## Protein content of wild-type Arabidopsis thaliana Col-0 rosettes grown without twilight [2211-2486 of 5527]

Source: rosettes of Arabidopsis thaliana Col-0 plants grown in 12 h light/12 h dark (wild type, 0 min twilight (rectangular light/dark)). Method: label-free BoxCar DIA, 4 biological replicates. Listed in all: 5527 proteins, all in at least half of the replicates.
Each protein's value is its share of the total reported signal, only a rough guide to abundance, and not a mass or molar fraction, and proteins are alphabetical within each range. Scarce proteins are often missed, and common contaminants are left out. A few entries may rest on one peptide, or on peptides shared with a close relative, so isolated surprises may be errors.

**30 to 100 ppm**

| Id | Name |
| --- | --- |
| AAE7 | Acetate/butyrate--CoA ligase AAE7, peroxisomal |
| AAPT1 | Choline/ethanolaminephosphotransferase 1 |
| ABCF3 | ABC transporter F family member 3 |
| ACH2 | Acyl-CoA hydrolase 2 |
| AIP1-2 | Actin-interacting protein 1-2 |
| ALDH10A9 | Aminoaldehyde dehydrogenase ALDH10A9, peroxisomal |
| AOC4 | Allene oxide cyclase 4, chloroplastic |
| AP2M | AP-2 complex subunit mu |
| ARASP2 | Probable membrane metalloprotease ARASP2, chloroplastic |
| ARP4 | Actin-related protein 4 |
| At1g08370 | mRNA-decapping enzyme-like protein |
| AT1G11360 | Adenine nucleotide alpha hydrolases-like superfamily protein |
| AT1G11930 | Putative pyridoxal phosphate-dependent enzyme%2C YBL036C type |
| At1g22630 | SSUH2-like protein |
| AT1G34350.1 |  |
| AT1G35420 | alpha/beta-Hydrolases superfamily protein |
| At1g48610 | Putative DNA-binding protein At1g48610 |
| AT1G51805.1 | Leucine-rich repeat protein kinase family protein |
| At1g64710 | Alcohol dehydrogenase-like 4 |
| AT1G65820 | microsomal glutathione s-transferase |
| AT2G17930.1 | Phosphatidylinositol 3- and 4-kinase family protein with FAT domain-containing protein |
| AT2G23670.1 | homolog of Synechocystis YCF37 |
| At2g30170 | Probable protein phosphatase 2C 26 |
| At2g31490 | neuronal acetylcholine receptor subunit alpha-5 |
| AT2G37970.1 | SOUL heme-binding family protein |
| At3g03980 | NADPH-dependent aldehyde reductase-like protein, chloroplastic |
| AT3G05900 | neurofilament protein-like protein |
| At3g13410 | 2-C-methyl-D-erythritol 4-phosphate cytidylyltransferase |
| AT3G15690.2 | Single hybrid motif superfamily protein |
| At3g15710 | Peptidase S24/S26A/S26B/S26C family protein |
| At3g18390 | CRS1 / YhbY (CRM) domain-containing protein |
| AT3G18860 | transducin family protein / WD-40 repeat family protein |
| At3g62360 | Carbohydrate-binding-like fold |
| AT4G04940 | transducin family protein / WD-40 repeat family protein |
| At4g20150 | excitatory amino acid transporter |
| AT4G24810 | Protein kinase superfamily protein |
| At4g26870 | Aspartate--tRNA ligase 1, cytoplasmic |
| At4g29120 | Probable 3-hydroxyisobutyrate dehydrogenase-like 1, mitochondrial |
| AT4G38225 | glycerol kinase |
| At5g02940 | Putative ion channel POLLUX-like 1 |
| At5g03430 | phosphoadenosine phosphosulfate (PAPS) reductase family protein |
| AT5G04830 | Nuclear transport factor 2 (NTF2) family protein |
| AT5G16660.1 | Low-density receptor-like protein |
| At5g18400 | Anamorsin homolog |
| At5g23920 | transmembrane protein |
| AXS1 | UDP-D-apiose/UDP-D-xylose synthase 1 |
| B''BETA/B''GAMMA | Serine/threonine protein phosphatase 2A regulatory subunit B''beta |
| BFRUCT3 | Acid beta-fructofuranosidase 3, vacuolar |
| CID11/CID12 | Polyadenylate-binding protein-interacting protein 11 |
| CITRX | Thioredoxin-like protein CITRX, chloroplastic |
| COR15A | Protein COLD-REGULATED 15A, chloroplastic |
| CTPA1 | Carboxyl-terminal-processing peptidase 1, chloroplastic |
| CYP21-4 | Peptidyl-prolyl cis-trans isomerase CYP21-4 |
| CYP98A3 | Cytochrome P450 98A3 |
| DJ1F | DJ-1 protein homolog F |
| EBM | Mannosylglycoprotein endo-beta-mannosidase |
| EIF4B2 | Eukaryotic translation initiation factor 4B2 |
| ENO1 | Enolase 1, chloroplastic |
| ERD10 | Dehydrin ERD10 |
| EXL3 | Protein EXORDIUM-like 3 |
| FAHD1 | Oxaloacetate tautomerase FAHD1, mitochondrial |
| FKBP17-2 | Peptidyl-prolyl cis-trans isomerase FKBP17-2, chloroplastic |
| FMT | Clustered mitochondria protein |
| G6PD5 | Glucose-6-phosphate 1-dehydrogenase 5, cytoplasmic |
| HPCA1 | Leucine-rich repeat receptor protein kinase HPCA1 |
| ISA1 | Isoamylase 1, chloroplastic |
| ISPE | 4-diphosphocytidyl-2-C-methyl-D-erythritol kinase, chloroplastic |
| KEA3 | K(+) efflux antiporter 3, chloroplastic |
| LACS8 | Long chain acyl-CoA synthetase 8 |
| LLP | Lectin-like protein |
| MDAR4 | Monodehydroascorbate reductase 4, peroxisomal |
| MKK2 | Mitogen-activated protein kinase kinase 2 |
| NDB1 | External alternative NAD(P)H-ubiquinone oxidoreductase B1, mitochondrial |
| NOP5-1 | Probable nucleolar protein 5-1 |
| NTF2B | Nuclear transport factor 2B |
| OBGL | GTP-binding protein OBGC, chloroplastic |
| OEP24B | Outer envelope pore protein 24B, chloroplastic |
| PDIL1-6 | Protein disulfide isomerase-like 1-6 |
| PGDH3 | D-3-phosphoglycerate dehydrogenase 3, chloroplastic |
| PP2A3 | Serine/threonine-protein phosphatase PP2A-3 catalytic subunit |
| PRFB1 | Peptide chain release factor PrfB1, chloroplastic |
| PU1 | Pullulanase 1, chloroplastic |
| RFC3 | Protein REGULATOR OF FATTY ACID COMPOSITION 3, chloroplastic |
| RGGB | RGG repeats nuclear RNA binding protein B |
| RH26 | DEAD-box ATP-dependent RNA helicase 26 |
| RNC1 | Ribonuclease III domain-containing protein RNC1, chloroplastic |
| RPS17B | Small ribosomal subunit protein eS17y |
| SBP1 | Selenium-binding protein 1 |
| SCL30A | Serine/arginine-rich SC35-like splicing factor SCL30A |
| SCPL34 | Serine carboxypeptidase-like 34 |
| SCPL50 | Serine carboxypeptidase-like 50 |
| SEC13B | Protein transport protein SEC13 homolog B |
| SGT1B | Protein SGT1 homolog B |
| SNF4 | Sucrose nonfermenting 4-like protein |
| SQS1 | Squalene synthase 1 |
| SS3 | Starch synthase 3, chloroplastic/amyloplastic |
| SUC2 | Sucrose transport protein SUC2 |
| SUFE1 | SufE-like protein 1, chloroplastic/mitochondrial |
| SYT5 | Synaptotagmin-5 |
| TKL-2 | Transketolase-2, chloroplastic |
| TOM20-3 | Mitochondrial import receptor subunit TOM20-3 |
| TOPP8 | Serine/threonine-protein phosphatase PP1 isozyme 8 |
| TUBB1 | Tubulin beta-1 chain |
| VAMP722 | Vesicle-associated membrane protein 722 |
| VHA-B1 | V-type proton ATPase subunit B1 |
| VTE4 | Tocopherol O-methyltransferase, chloroplastic |

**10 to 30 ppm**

| Id | Protein name |
| --- | --- |
| ABCC1 | ABC transporter C family member 1 |
| ABH1 | Nuclear cap-binding protein subunit 1 |
| ACA4 | Calcium-transporting ATPase 4, plasma membrane-type |
| ACX1 | Peroxisomal acyl-coenzyme A oxidase 1 |
| AIM1 | Peroxisomal fatty acid beta-oxidation multifunctional protein AIM1 |
| ALEU | Thiol protease aleurain |
| ALY2 | THO complex subunit 4B |
| ARC6 | Protein ACCUMULATION AND REPLICATION OF CHLOROPLASTS 6, chloroplastic |
| AT1G04850 | ubiquitin-associated (UBA)/TS-N domain-containing protein |
| AT1G20220.1 | Alba DNA/RNA-binding protein |
| At1g26761 | Arabinanase/levansucrase/invertase |
| AT1G27330 | Ribosome associated membrane protein RAMP4 |
| AT1G29850 | double-stranded DNA-binding family protein |
| At1g33170 | Probable methyltransferase PMT18 |
| AT1G35340 | ATP-dependent protease La (LON) domain protein |
| At1g47640 | seven transmembrane domain protein |
| At1g60000 | RNA-binding (RRM/RBD/RNP motifs) family protein |
| At1g70570 | anthranilate phosphoribosyltransferase |
| AT1G73180 | Eukaryotic translation initiation factor eIF2A family protein |
| At1g75680 | Endoglucanase 10 |
| At1g77670 | Pyridoxal phosphate (PLP)-dependent transferases superfamily protein |
| AT1G80500 | SNARE-like superfamily protein |
| At2g03510 | SPFH/Band 7/PHB domain-containing membrane-associated protein family |
| At2g16630 | Pollen Ole e 1 allergen and extensin family protein |
| At2g17972 | transmembrane protein |
| At2g25830 | Probable transcriptional regulatory protein At2g25830 |
| At2g35010 | Thioredoxin O1, mitochondrial |
| At2g44760 | dihydroorotate dehydrogenase (DUF3598) |
| At3g05230 | Signal peptidase complex subunit 3A |
| At3g07010 | Probable pectate lyase 8 |
| AT3G07470 | transmembrane protein%2C putative (Protein of unknown function%2C DUF538) |
| At3g08943 | ARM repeat superfamily protein |
| At3g09050 | 8-amino-7-oxononanoate synthase |
| At3g17930 | transmembrane protein |
| At3g17940 | Galactose mutarotase-like superfamily protein |
| At3g19810 | Large ribosomal RNA subunit accumulation protein YCED homolog 1, chloroplastic |
| AT3G21600 | Senescence/dehydration-associated protein-like protein |
| At3g22210 | transmembrane protein |
| AT3G22290 | Endoplasmic reticulum vesicle transporter protein |
| AT3G22950.1 | ADP-ribosylation factor C1 |
| AT3G27570 | Sucrase/ferredoxin-like family protein |
| AT3G27770 | plant/protein |
| AT3G47560 | alpha/beta-Hydrolases superfamily protein |
| AT3G57890 | Tubulin binding cofactor C domain-containing protein |
| AT4G03200 | catalytics |
| AT4G10750.1 | Phosphoenolpyruvate carboxylase family protein |
| At4g12980 | Cytochrome b561 and DOMON domain-containing protein At4g12980 |
| At4g13720 | Inosine triphosphate pyrophosphatase |
| At4g18030 | Probable methyltransferase PMT14 |
| At4g21580 | oxidoreductase%2C zinc-binding dehydrogenase family protein |
| At4g28100 | Uncharacterized GPI-anchored protein At4g28100 |
| AT4G28706 | pfkB-like carbohydrate kinase family protein |
| AT4G36195 | Serine carboxypeptidase S28 family protein |
| At5g03345 | Membrane magnesium transporter |
| AT5G04885 | Glycosyl hydrolase family protein |
| At5g10730 | NAD(P)-binding Rossmann-fold superfamily protein |
| At5g12110 | Elongation factor 1-beta 1 |
| At5g17670 | alpha/beta-Hydrolases superfamily protein |
| AT5G22340.1 | NF-kappa-B inhibitor-like protein |
| At5g42850 | Thioredoxin-like protein Clot |
| At5g48480 | Uncharacterized protein At5g48480 |
| At5g49980 | Transport inhibitor response 1-like protein |
| At5g58410 | E3 ubiquitin-protein ligase listerin |
| AT5G62720.1 | Integral membrane HPP family protein |
| AT5G63680 | Pyruvate kinase family protein |
| AT5G66550 | Maf-like protein |
| ATAB2 | Protein TAB2 homolog, chloroplastic |
| ATR2 | NADPH--cytochrome P450 reductase 2 |
| BCCP1 | Biotin carboxyl carrier protein of acetyl-CoA carboxylase 1, chloroplastic |
| BGLU33 | Beta-glucosidase 33 |
| CBL3/CBL2 | Calcineurin B-like protein 3 |
| CBSX1 | CBS domain-containing protein CBSX1, chloroplastic |
| CCS | Copper chaperone for superoxide dismutase, chloroplastic/cytosolic |
| CDI | Protein CDI |
| CESA1 | Cellulose synthase A catalytic subunit 1 [UDP-forming] |
| CLF | Histone-lysine N-methyltransferase CLF |
| CLMP1 | Protein CLMP1 |
| CLPP3 | ATP-dependent Clp protease proteolytic subunit 3, chloroplastic |
| CRR42 | Protein CHLORORESPIRATORY REDUCTION 42, chloroplastic |
| CSI1 | Protein CELLULOSE SYNTHASE INTERACTIVE 1 |
| CYCLASE1 | Cyclase-like protein 1 |
| CYP18-3 | Peptidyl-prolyl cis-trans isomerase CYP18-3 |
| CYTC-1 | Cytochrome c-1 |
| DAPB3 | Dihydrodipicolinate reductase-like protein CRR1, chloroplastic |
| DCD | Bifunctional D-cysteine desulfhydrase/1-aminocyclopropane-1-carboxylate deaminase, mitochondrial |
| DCP5 | Protein decapping 5 |
| DEGP8 | Protease Do-like 8, chloroplastic |
| DHFS | Dihydrofolate synthetase |
| DRP2A | Dynamin-2A |
| DTX46 | Protein DETOXIFICATION 46, chloroplastic |
| ENODL13 | Early nodulin-like protein 13 |
| EXO | Protein EXORDIUM |
| FAD7 | sn-2 acyl-lipid omega-3 desaturase (ferredoxin), chloroplastic |
| FAX2 | Protein FATTY ACID EXPORT 2, chloroplastic |
| FLK | Flowering locus K homology domain |
| FMOGS-OX3 | Flavin-containing monooxygenase FMO GS-OX3 |
| FTSH4 | ATP-dependent zinc metalloprotease FTSH 4, mitochondrial |
| GAE6 | UDP-glucuronate 4-epimerase 6 |
| GDI1 | Guanosine nucleotide diphosphate dissociation inhibitor 1 |
| GLTP1 | Glycolipid transfer protein 1 |
| GLX2-2 | Hydroxyacylglutathione hydrolase cytoplasmic |
| GPT1 | Glucose-6-phosphate/phosphate translocator 1, chloroplastic |
| GRXC2 | Glutaredoxin-C2 |
| GRXS12 | Monothiol glutaredoxin-S12, chloroplastic |
| HEMA1 | Glutamyl-tRNA reductase 1, chloroplastic |
| IDH5 | Isocitrate dehydrogenase [NAD] catalytic subunit 5, mitochondrial |
| IGMT4 | Indole glucosinolate O-methyltransferase 4 |
| IPP1 | Isopentenyl-diphosphate Delta-isomerase I, chloroplastic |
| ISA3 | Isoamylase 3, chloroplastic |
| KDSA2 | 2-dehydro-3-deoxyphosphooctonate aldolase 2 |
| KLCR1 | Protein KINESIN LIGHT CHAIN-RELATED 1 |
| KTI5 | Kunitz trypsin inhibitor 5 |
| LIR1 | Light-regulated protein 1, chloroplastic |
| LPAT1 | 1-acyl-sn-glycerol-3-phosphate acyltransferase LPAT1, chloroplastic |
| LRR-RLK | Probable leucine-rich repeat receptor-like serine/threonine-protein kinase At3g14840 |
| MBF1B | Multiprotein-bridging factor 1b |
| Mge2 | GrpE protein homolog 2, mitochondrial |
| MRF1 | MA3 DOMAIN-CONTAINING TRANSLATION REGULATORY FACTOR 1 |
| NUDT14 | Nudix hydrolase 14, chloroplastic |
| NUP50A | Nuclear pore complex protein NUP50A |
| OPR3 | 12-oxophytodienoate reductase 3 |
| OSB2 | Protein OSB2, chloroplastic |
| OVA7 | Serine--tRNA ligase, chloroplastic/mitochondrial |
| OXP1 | 5-oxoprolinase 1 |
| PANK2 | Pantothenate kinase 2 |
| PBE1 | Proteasome subunit beta type-5-A |
| PFP-BETA2 | Pyrophosphate--fructose 6-phosphate 1-phosphotransferase subunit beta 2 |
| PGIP2 | Polygalacturonase inhibitor 2 |
| PHOS32 | Universal stress protein PHOS32 |
| PHOS34 | Universal stress protein PHOS34 |
| PHT2-1 | Inorganic phosphate transporter 2-1, chloroplastic |
| PP2AA2 | Serine/threonine-protein phosphatase 2A 65 kDa regulatory subunit A beta isoform |
| PPOX2 | Protoporphyrinogen oxidase 2, chloroplastic/mitochondrial |
| PPT1 | Phosphoenolpyruvate/phosphate translocator 1, chloroplastic |
| PRDA1 | Protein PEP-RELATED DEVELOPMENT ARRESTED 1, chloroplastic |
| PRP19A | Pre-mRNA-processing factor 19 homolog 1 |
| PRS1 | Ribose-phosphate pyrophosphokinase 1, chloroplastic |
| PSY1 | Phytoene synthase 1, chloroplastic |
| PTAC14 | Protein PLASTID TRANSCRIPTIONALLY ACTIVE 14 |
| RABA2A | Ras-related protein RABA2a |
| RGP5 | Probable UDP-arabinopyranose mutase 5 |
| RH6 | DEAD-box ATP-dependent RNA helicase 6 |
| RICE1 | Protein RISC-INTERACTING CLEARING 3'-5' EXORIBONUCLEASE 1 |
| RPN13 | 26S proteasome regulatory subunit RPN13 |
| RPP1B | Large ribosomal subunit protein P1z |
| SCP2 | Sterol carrier protein 2 |
| SCPL25 | Serine carboxypeptidase-like 25 |
| SCPL26 | Serine carboxypeptidase-like 26 |
| SEC10a | Exocyst complex component SEC10a |
| SEC6 | Exocyst complex component SEC6 |
| SKD1 | Protein SUPPRESSOR OF K(+) TRANSPORT GROWTH DEFECT 1 |
| SKL1 | Probable inactive shikimate kinase like 1, chloroplastic |
| SOT16 | Cytosolic sulfotransferase 16 |
| SRK2G | Serine/threonine-protein kinase SRK2G |
| SRP-54C | Signal recognition particle subunit SRP54 3 |
| STT3A | Dolichyl-diphosphooligosaccharide--protein glycosyltransferase subunit STT3A |
| SUMO2 | Small ubiquitin-related modifier 2 |
| TAF15B | Transcription initiation factor TFIID subunit 15b |
| TIC21 | Protein TIC 21, chloroplastic |
| TRM112A | Multifunctional methyltransferase subunit TRM112 homolog A |
| TUBG1/TUBG2 | Tubulin gamma-1 chain |
| UGT75B1 | UDP-glycosyltransferase 75B1 |
| UGT87A1 | UDP-glycosyltransferase 87A1 |
| USP | UDP-sugar pyrophosphorylase |
| UXS4 | UDP-glucuronic acid decarboxylase 4 |
| VCS | Enhancer of mRNA-decapping protein 4 |
| VLN3 | Villin-3 |
| VTI12 | Vesicle transport v-SNARE 12 |
| WHY1 | Single-stranded DNA-binding protein WHY1, chloroplastic |
| YBEY | Endoribonuclease YBEY, chloroplastic |